Left atrial proteome of horses with persistent atrial fibrillation compared with control horses

Left atrial myocardial biopsies were compared between horses with early-stage, naturally occurring persistent atrial fibrillation and control horses. The left atrium is a chamber involved in sustaining atrial fibrillation, and the rapid irregular activity is thought to remodel its energy metabolism, contractile proteins and extracellular matrix. Proteins were measured by label-free data-independent mass spectrometry.

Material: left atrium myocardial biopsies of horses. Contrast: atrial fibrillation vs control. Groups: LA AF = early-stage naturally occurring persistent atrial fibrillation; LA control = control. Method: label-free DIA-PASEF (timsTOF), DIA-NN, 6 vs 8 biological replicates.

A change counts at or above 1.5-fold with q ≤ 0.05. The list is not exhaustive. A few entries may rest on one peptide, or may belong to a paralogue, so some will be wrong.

Of 3155 proteins compared, 4 were higher and 2 lower in “LA AF” than in “LA control”.

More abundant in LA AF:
Gene or accession	Accession	Description	Factor	Consistent replicates
MT-CO1	P48659	Cytochrome c oxidase subunit 1	3.9-fold	6/6
A0A9L0RZX4	A0A9L0RZX4	Cytochrome c oxidase subunit 6B1	3.2-fold	6/6
SDHC	A0A5F5PEQ5	Isoform of F7D5F3, Succinate dehydrogenase cytochrome b560 subunit, mitochondrial	2.8-fold	6/6
XIRP1	A0A9L0S527	Xin actin binding repeat containing 1	2-fold	6/6

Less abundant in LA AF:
Symbol	Protein id	Description	Factor	Consistent replicates
MXRA5	A0A9L0TBQ8	Isoform of F6PJV0, Matrix remodeling associated 5	2.9-fold	5/5
DYNLL1	A0A9L0RNR2	Uncharacterized protein	2.7-fold	6/6

Several respiratory chain subunits are higher in fibrillating left atria, including cytochrome c oxidase subunits 1 and 6B1 and succinate dehydrogenase subunit C, pointing to changes in mitochondrial energy metabolism; these are membrane proteins whose recovery also depends on extraction. XIRP1, an intercalated-disc protein that responds to mechanical stress in heart muscle, is also higher, while the matrix protein MXRA5 is lower.